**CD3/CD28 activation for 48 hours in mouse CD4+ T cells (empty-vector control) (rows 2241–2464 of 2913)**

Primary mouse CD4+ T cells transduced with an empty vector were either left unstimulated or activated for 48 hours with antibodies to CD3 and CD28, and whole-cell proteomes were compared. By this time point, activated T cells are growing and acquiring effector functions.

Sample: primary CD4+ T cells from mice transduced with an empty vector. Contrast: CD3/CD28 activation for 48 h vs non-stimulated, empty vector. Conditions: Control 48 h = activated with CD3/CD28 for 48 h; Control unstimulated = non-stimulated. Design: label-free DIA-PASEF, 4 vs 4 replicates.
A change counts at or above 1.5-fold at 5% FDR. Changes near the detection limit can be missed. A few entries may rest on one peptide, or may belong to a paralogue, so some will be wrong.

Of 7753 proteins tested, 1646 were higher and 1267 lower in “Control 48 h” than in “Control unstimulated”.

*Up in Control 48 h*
Solute carrier family 12 member 4 (Slc12a4): 1.7x, q=1e-05; DnaJ homolog subfamily B member 11 (Dnajb11): 1.7x, q=2e-07; Transducin beta-like protein 3 (Tbl3): 1.7x, q=4e-08; Protein OS-9 (Os9): 1.7x, q=6e-08; S-adenosylmethionine synthase isoform type-2 (Mat2a): 1.7x, q=3e-08; Mediator of RNA polymerase II transcription subunit 22 (Med22): 1.7x, q=0.002; BMS1 homolog, ribosome assembly protein (Yeast) (Bms1): 1.7x, q=6e-08; Transmembrane emp24 domain-containing protein 2 (Tmed2): 1.7x, q=3e-05; Ribosome-recycling factor, mitochondrial (Mrrf): 1.7x, q=4e-07; Large ribosomal subunit protein bL27m (Mrpl27): 1.7x, q=5e-06; DnaJ homolog subfamily C member 11 (Dnajc11): 1.7x, q=6e-07; Neurolysin, mitochondrial (Nln): 1.7x, q=4e-07; Casein kinase I isoform delta (Csnk1d): 1.7x, q=6e-08; Angio-associated migratory protein (Aamp): 1.7x, q=9e-08; Mitochondrial potassium channel (Ccdc51): 1.7x, q=5e-07; tRNA pseudouridine synthase-like 1 (Pusl1): 1.7x, q=6e-07; Nucleoporin NDC1 (Ndc1): 1.7x, q=2e-07; Putative GTP-binding protein 6 (Gtpbp6): 1.7x, q=0.001; Interleukin-21 receptor (Il21r): 1.7x, q=1e-06; Essential MCU regulator, mitochondrial (Smdt1): 1.7x, q=0.01; UTP20 small subunit processome component (Utp20): 1.7x, q=3e-08; Testis-expressed protein 2 (Tex2): 1.7x, q=0.0006; Large ribosomal subunit protein eL32 (Rpl32): 1.7x, q=1e-06; Disintegrin and metalloproteinase domain-containing protein 17 (Adam17): 1.7x, q=2e-06; Isocitrate dehydrogenase [NAD] subunit alpha, mitochondrial (Idh3a): 1.7x, q=3e-08; Adenylyltransferase and sulfurtransferase MOCS3 (Mocs3): 1.7x, q=1e-06; Large ribosomal subunit protein bL33m (Mrpl33): 1.7x, q=1e-05.
Protein YIF1B (Yif1b): 1.7x, q=2e-06; Glycosaminoglycan xylosylkinase (Fam20b): 1.7x, q=3e-06; Cystathionine gamma-lyase (Cth): 1.7x, q=5e-05; Signal peptide peptidase-like 3 (Sppl3): 1.7x, q=0.01; Tyrosine-protein phosphatase non-receptor type 5 (Ptpn5): 1.7x, q=0.03; Probable RNA polymerase II nuclear localization protein SLC7A6OS (Slc7a6os): 1.7x, q=7e-05; DNA-directed RNA polymerase I subunit RPA43 (Polr1f): 1.7x, q=0.0002; DNA-directed RNA polymerase I subunit RPA34 (Polr1g): 1.7x, q=8e-07; Bifunctional methylenetetrahydrofolate dehydrogenase/cyclohydrolase, mitochondrial (Mthfd2): 1.7x, q=5e-07; Zinc-regulated GTPase metalloprotein activator 1 (Zng1): 1.7x, q=2e-05; Large ribosomal subunit protein mL40 (Mrpl40): 1.7x, q=3e-05; Protein kinase C iota type (Prkci): 1.7x, q=0.0005; Dual specificity protein kinase CLK1 (Clk1): 1.7x, q=1e-05; Calumenin (Calu): 1.7x, q=6e-07; Rab GTPase-binding effector protein 1 (Rabep1): 1.7x, q=1e-06; MICOS complex subunit Mic25 (Chchd6): 1.7x, q=1e-07; rRNA methyltransferase 2, mitochondrial (Mrm2): 1.7x, q=0.004; Aladin (Aaas): 1.7x, q=5e-07; Single-stranded DNA-binding protein (Ssbp1): 1.7x, q=5e-06; Sterol O-acyltransferase 1 (Soat1): 1.7x, q=6e-06; 18S rRNA (guanine-N(7))-methyltransferase (Bud23): 1.7x, q=3e-06; Transmembrane reductase CYB561D2 (Cyb561d2): 1.7x, q=3e-07; Kunitz-type protease inhibitor 2 (Spint2): 1.7x, q=0.005; Large ribosomal subunit protein bL21m (Mrpl21): 1.7x, q=5e-07; Mediator of RNA polymerase II transcription subunit 27 (Med27): 1.7x, q=0.0002; PLAGL2 (Plagl2): 1.7x, q=0.0009; Torsin-1A (Tor1a): 1.7x, q=2e-06.
TATA box-binding protein-associated factor RNA polymerase I subunit A (Taf1a): 1.7x, q=3e-05; Protein prenyltransferase alpha subunit repeat containing 1 (Ptar1): 1.7x, q=4e-06; Vigilin (Hdlbp): 1.7x, q=3e-08; 3-hydroxyisobutyrate dehydrogenase, mitochondrial (Hibadh): 1.7x, q=1e-06; Coagulation factor V (F5): 1.7x, q=2e-06; Casein kinase I isoform epsilon (Csnk1e): 1.7x, q=0.007; F-box only protein 9 (Fbxo9): 1.7x, q=0.004; Solute carrier family 2, facilitated glucose transporter member 1 (Slc2a1): 1.7x, q=4e-08; Iron-responsive element-binding protein 2 (Ireb2): 1.7x, q=0.0002; L-2-hydroxyglutarate dehydrogenase, mitochondrial (L2hgdh): 1.7x, q=1e-05; Mixed lineage kinase domain-like protein (Mlkl): 1.7x, q=3e-07; Protein FAM210B, mitochondrial (Fam210b): 1.7x, q=7e-05; ADP-ribosylation factor-like protein 6 (Arl6): 1.7x, q=0.0002; Kinase D-interacting substrate 220 (Kidins220): 1.7x, q=9e-06; NADH dehydrogenase [ubiquinone] 1 beta subcomplex subunit 10 (Ndufb10): 1.7x, q=1e-06; Calcineurin B homologous protein 1 (Chp1): 1.7x, q=3e-06; 2-methoxy-6-polyprenyl-1,4-benzoquinol methylase, mitochondrial (Coq5): 1.7x, q=5e-06; DNA-directed RNA polymerase III subunit RPC8 (Polr3h): 1.7x, q=0.002; Small ribosomal subunit protein uS7m (Mrps7): 1.7x, q=3e-07; Alpha-taxilin (Txlna): 1.7x, q=3e-08; GPI-anchor transamidase component GPAA1 (Gpaa1): 1.7x, q=4e-08; Large ribosomal subunit protein mL62 (Mrpl58): 1.7x, q=5e-06; Myb-binding protein 1A (Mybbp1a): 1.7x, q=4e-08; Small ribosomal subunit protein mS34 (Mrps34): 1.7x, q=2e-07; Merlin (Nf2): 1.7x, q=0.002; HEAT repeat-containing protein 3 (Heatr3): 1.7x, q=4e-06; Nucleolar pre-ribosomal-associated protein 1 (Urb1): 1.7x, q=5e-08.
Y-box-binding protein 3 (Ybx3): 1.7x, q=7e-06; Probable RNA-binding protein EIF1AD (Eif1ad): 1.7x, q=8e-07; Small ribosomal subunit protein uS2m (Mrps2): 1.7x, q=9e-07; Peroxisomal trans-2-enoyl-CoA reductase (Pecr): 1.7x, q=2e-06; tRNA selenocysteine 1-associated protein 1 (Trnau1ap): 1.7x, q=0.004; Unconventional myosin-Va (Myo5a): 1.7x, q=3e-07; FXYD domain-containing ion transport regulator 5 (Fxyd5): 1.7x, q=6e-07; E3 ubiquitin-protein ligase SH3RF1 (Sh3rf1): 1.7x, q=0.006; TRIO and F-actin-binding protein (Triobp): 1.7x, q=1e-05; Multiple coagulation factor deficiency protein 2 homolog (Mcfd2): 1.7x, q=0.02; DEAH (Asp-Glu-Ala-His) box polypeptide 37 (Dhx37): 1.7x, q=1e-07; Synaptojanin-2-binding protein (Synj2bp): 1.6x, q=3e-05; RNA cytidine acetyltransferase (Nat10): 1.6x, q=4e-08; Adrenodoxin, mitochondrial (Fdx1): 1.6x, q=2e-05; GPI-anchor transamidase component PIGT (Pigt): 1.6x, q=5e-08; Rho-related GTP-binding protein RhoB (Rhob): 1.6x, q=0.01; 45 kDa calcium-binding protein (Sdf4): 1.6x, q=6e-07; Lysosomal-associated transmembrane protein 5 (Laptm5): 1.6x, q=0.009; Periodic tryptophan protein 2 homolog (Pwp2): 1.6x, q=5e-07; DDHD domain containing 1 (Ddhd1): 1.6x, q=0.01; Polyadenylate-binding protein (Pabpc4): 1.6x, q=4e-08; GPI ethanolamine phosphate transferase 2 (Pigg): 1.6x, q=0.003; ATP synthase F(0) complex subunit g, mitochondrial (Atp5mg): 1.6x, q=3e-06; Tyrosine-protein kinase JAK2 (Jak2): 1.6x, q=2e-05; RRP15-like protein (Rrp15): 1.6x, q=2e-07; Glutamine--fructose-6-phosphate aminotransferase [isomerizing] 1 (Gfpt1): 1.6x, q=1e-07; WD repeat-containing protein 75 (Wdr75): 1.6x, q=3e-07.
Reticulon-4 (Rtn4): 1.6x, q=2e-07; Arginine-hydroxylase NDUFAF5, mitochondrial (Ndufaf5): 1.6x, q=3e-05; Catenin alpha-1 (Ctnna1): 1.6x, q=8e-06; DNA topoisomerase 1 (Top1): 1.6x, q=4e-08.

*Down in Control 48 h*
Potassium channel tetramerisation domain containing 18 (Kctd18): 1.6x, q=0.0008; Tripartite motif-containing 12C (Trim12c): 1.6x, q=6e-07; Glutamine-dependent NAD(+) synthetase (Nadsyn1): 1.6x, q=0.0001; Mitogen-activated protein kinase kinase kinase kinase 4 (Map4k4): 1.6x, q=9e-07; Lymphocyte antigen 6C2 (Ly6c2): 1.6x, q=0.003; Coatomer subunit gamma-2 (Copg2): 1.6x, q=6e-08; DNA polymerase epsilon catalytic subunit A (Pole): 1.6x, q=6e-08; Raftlin (Rftn1): 1.6x, q=8e-07; Citron Rho-interacting kinase (Cit): 1.6x, q=1e-07; Zinc transporter 7 (Slc30a7): 1.6x, q=0.0003; DNA replication licensing factor MCM6 (Mcm6): 1.6x, q=6e-08; Alpha-L-iduronidase (Idua): 1.6x, q=0.01; Male-specific lethal 1 homolog (Msl1): 1.6x, q=4e-05; Retinoblastoma-associated protein (Rb1): 1.6x, q=5e-07; Serine/Arginine-related protein 53 (Rsrc1): 1.6x, q=0.003; X-prolyl aminopeptidase (aminopeptidase P) 1, soluble (Xpnpep1): 1.6x, q=1e-06.
Histone H2B type 1-M (H2bc14): 1.6x, q=0.01; Sodium channel and clathrin linker 1 (Sclt1): 1.6x, q=0.009; Polypyrimidine tract binding protein 3 (Ptbp3): 1.6x, q=1e-06; Codanin-1 (Cdan1): 1.6x, q=6e-07; B-cell lymphoma/leukemia 10 (Bcl10): 1.6x, q=7e-07; Receptor-interacting serine/threonine-protein kinase 3 (Ripk3): 1.6x, q=7e-07; CST complex subunit STN1 (Stn1): 1.6x, q=2e-06; RalBP1-associated Eps domain-containing protein 1 (Reps1): 1.6x, q=6e-07; Glucocorticoid modulatory element-binding protein 1 (Gmeb1): 1.6x, q=2e-06; Protein MIS12 homolog (Mis12): 1.6x, q=0.003; Transmembrane protein 138 (Tmem138): 1.6x, q=0.02; POZ (BTB) and AT hook-containing zinc finger 1 (Patz1): 1.6x, q=3e-05; Stromal membrane-associated protein 2 (Smap2): 1.6x, q=1e-05; Jupiter microtubule associated homolog 2 (Jpt2): 1.6x, q=3e-07; Nuclear cap-binding protein subunit 3 (Ncbp3): 1.6x, q=7e-07; Death domain-associated protein 6 (Daxx): 1.6x, q=3e-05.
Ring finger protein 220 (Rnf220): 1.6x, q=0.007; Structural maintenance of chromosomes protein 4 (Smc4): 1.6x, q=6e-08; Heterogeneous nuclear ribonucleoprotein U (Hnrnpu): 1.6x, q=1e-06; Acidic leucine-rich nuclear phosphoprotein 32 family member B (Anp32b): 1.6x, q=1e-07; DNA polymerase delta subunit 3 (Pold3): 1.6x, q=1e-06; Ras-related protein Rap-2c (Rap2c): 1.6x, q=1e-05; Inter alpha-trypsin inhibitor, heavy chain 4 (Itih4): 1.6x, q=2e-05; Lysine-specific demethylase 4C (Kdm4c): 1.6x, q=9e-06; DNA polymerase epsilon subunit 2 (Pole2): 1.6x, q=2e-06; Peptidyl-prolyl cis-trans isomerase A (Ppia): 1.6x, q=3e-06; Isoamyl acetate-hydrolyzing esterase 1 homolog (Iah1): 1.6x, q=0.0003; Alpha-ketoglutarate-dependent dioxygenase alkB homolog 3 (Alkbh3): 1.6x, q=2e-05; Serine/threonine-protein kinase VRK1 (Vrk1): 1.6x, q=6e-08; UDP-N-acetylglucosamine transferase subunit ALG13 (Alg13): 1.6x, q=0.008; Thioredoxin (Txn): 1.6x, q=7e-07; Protein Hikeshi (Hikeshi): 1.6x, q=3e-06.
Transcription factor 3 (Tcf3): 1.6x, q=0.0003; Hypoxanthine-guanine phosphoribosyltransferase (Hprt1): 1.6x, q=8e-06; Chromosome-associated kinesin KIF4 (Kif4): 1.6x, q=6e-08; Cytohesin-2 (Cyth2): 1.6x, q=0.03; Ubiquitin carboxyl-terminal hydrolase 28 (Usp28): 1.6x, q=0.005; Megakaryoblastic leukemia 2 isoform 3 (Mrtfb): 1.6x, q=3e-05; Eukaryotic translation initiation factor 1b (Eif1b): 1.6x, q=0.02; WD repeat-containing protein 25 (Wdr25): 1.6x, q=0.006; Beta-hexosaminidase subunit alpha (Hexa): 1.6x, q=5e-06; Transcription factor Gibbin (Ahdc1): 1.6x, q=0.0001; Dihydrofolate reductase (Dhfr): 1.6x, q=1e-06; T-cell surface glycoprotein CD3 gamma chain (Cd3g): 1.6x, q=4e-07; Programmed cell death protein 10 (Pdcd10): 1.6x, q=7e-07; Quinone oxidoreductase (Cryz): 1.6x, q=1e-05; Histone H1.1 (H1-1): 1.6x, q=0.008; DNA replication licensing factor MCM4 (Mcm4): 1.6x, q=6e-08.
Phosphatidylinositol 3,4,5-trisphosphate-dependent Rac exchanger 1 protein (Prex1): 1.6x, q=5e-06; EGF-containing fibulin-like extracellular matrix protein 1 (Efemp1): 1.6x, q=0.006; (3R)-3-hydroxyacyl-CoA dehydrogenase (Hsd17b8): 1.6x, q=3e-06; Histone chaperone ASF1A (Asf1a): 1.6x, q=5e-05; Fanconi anemia group J protein homolog (Brip1): 1.6x, q=4e-05; Kinesin light chain 4 (Klc4): 1.6x, q=1e-07; Coiled-coil domain-containing protein 92 (Ccdc92): 1.6x, q=0.002; TIMELESS-interacting protein (Tipin): 1.6x, q=6e-05; Ethanolamine-phosphate cytidylyltransferase (Pcyt2): 1.6x, q=3e-06; Kinetochore protein NDC80 homolog (Ndc80): 1.6x, q=7e-08; PAN2-PAN3 deadenylation complex catalytic subunit Pan2 (Pan2): 1.6x, q=0.0002; Sororin (Cdca5): 1.6x, q=4e-07; Heterogeneous nuclear ribonucleoprotein A3 (Hnrnpa3): 1.6x, q=1e-07; Condensin-2 complex subunit D3 (Ncapd3): 1.6x, q=4e-07; Ribonuclease H2 subunit B (Rnaseh2b): 1.6x, q=8e-07; UPF0235 protein C15orf40 homolog (Q9CRC3): 1.6x, q=6e-07.
Polyadenylate-binding protein-interacting protein 2 (Paip2): 1.6x, q=0.05; Kinesin-like protein KIF11 (Kif11): 1.6x, q=2e-07; Lysosomal acid lipase/cholesteryl ester hydrolase (Lipa): 1.6x, q=1e-06; Collagen alpha-1(III) chain (Col3a1): 1.6x, q=0.001; DNA repair protein complementing XP-C cells homolog (Xpc): 1.6x, q=7e-05; Rootletin (Crocc): 1.6x, q=0.03; Citramalyl-CoA lyase, mitochondrial (Clybl): 1.6x, q=1e-05; RAD51-associated protein 1 (Rad51ap1): 1.6x, q=6e-05; Protein FRG1 (Frg1): 1.6x, q=6e-07; Transcription factor p65 (Rela): 1.6x, q=5e-07; Ribonucleoside-diphosphate reductase large subunit (Rrm1): 1.6x, q=2e-07; Proline-rich protein 12 (Prr12): 1.6x, q=8e-05; ADP-ribose glycohydrolase OARD1 (Oard1): 1.6x, q=6e-07; Putative hydrolase DDAH2 (Ddah2): 1.6x, q=0.03; Probable E3 ubiquitin-protein ligase HERC4 (Herc4): 1.6x, q=2e-06; Apoptotic chromatin condensation inducer in the nucleus (Acin1): 1.6x, q=8e-08.
Consortin (Cnst): 1.6x, q=0.0007; Fatty acid-binding protein 5 (Fabp5): 1.6x, q=1e-06; Translation machinery-associated protein 7 (Tma7): 1.6x, q=0.0001; Polyamine-modulated factor 1 (Pmf1): 1.6x, q=0.002; WD repeat-containing protein 76 (Wdr76): 1.6x, q=2e-07; Methyl-CpG-binding domain protein 2 (Mbd2): 1.6x, q=1e-05; Growth factor receptor-bound protein 2 (Grb2): 1.6x, q=1e-07; Small kinetochore-associated protein (Knstrn): 1.6x, q=1e-06; Zinc finger, MYND-type containing 8 (Zmynd8): 1.6x, q=5e-07; SH3 domain-binding glutamic acid-rich-like protein 3 (Sh3bgrl3): 1.5x, q=3e-06; Hepatoma-derived growth factor-related protein 3 (Hdgfl3): 1.5x, q=0.0009; Acyl-protein thioesterase 2 (Lypla2): 1.5x, q=1e-05; Filamin-A (Flna): 1.5x, q=8e-08; Mitochondrial peptide methionine sulfoxide reductase (Msra): 1.5x, q=1e-05; Ubiquitin carboxyl-terminal hydrolase 3 (Usp3): 1.5x, q=1e-06; RNA demethylase ALKBH5 (Alkbh5): 1.5x, q=2e-07.